**LOC123087230, Ribonuclease, Triticum aestivum**

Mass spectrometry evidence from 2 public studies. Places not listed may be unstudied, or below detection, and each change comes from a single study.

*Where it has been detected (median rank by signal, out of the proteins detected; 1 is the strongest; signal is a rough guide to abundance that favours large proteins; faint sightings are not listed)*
* leaf  no. 78 of 4100 (1 study)
* root  no. 99 of 6100 (1 study)

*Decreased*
* leaves of hydroponically grown wheat seedlings (cultivar Leningradskaya 6); drought (20% PEG-6000, 8 days) vs control: 1.5-fold (n=3)